**Felis catus SHMT2 (Serine hydroxymethyltransferase)**

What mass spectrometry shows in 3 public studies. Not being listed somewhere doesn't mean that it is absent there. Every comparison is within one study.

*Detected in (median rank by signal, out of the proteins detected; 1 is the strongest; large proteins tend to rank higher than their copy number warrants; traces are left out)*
* renal cortex  #77 of 2600 (1 study)
* oocytes  #130 of 3200 (1 study)
* renal medulla  #140 of 2400 (1 study)
* brain  #650 of 1300 (1 study)